# Trypanosoma cruzi TCDM_14199 (U6 snRNA-associated Sm-like protein LSm5p)

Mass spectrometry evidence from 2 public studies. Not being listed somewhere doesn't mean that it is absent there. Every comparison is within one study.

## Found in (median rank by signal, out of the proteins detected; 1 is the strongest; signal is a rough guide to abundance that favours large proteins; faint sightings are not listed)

• cultured cells [#1800 of 3700 (1 study)]

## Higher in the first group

• Trypanosoma cruzi Sylvio X10 metacyclic trypomastigotes purified from culture vs Trypanosoma cruzi Sylvio X10 epimastigotes from axenic culture; metacyclic trypomastigotes vs epimastigotes: 1.8× (n=4)
• Trypanosoma cruzi Sylvio X10 amastigotes purified from infected H9-C2 cardiomyocyte cultures vs Trypanosoma cruzi Sylvio X10 epimastigotes from axenic culture; amastigotes vs epimastigotes: 3.4× (n=4)
• Trypanosoma cruzi Sylvio X10 cell culture-derived trypomastigotes from infected H9-C2 cardiomyocyte cultures vs Trypanosoma cruzi Sylvio X10 epimastigotes from axenic culture; cell-derived trypomastigotes vs epimastigotes: 2.1× (n=4)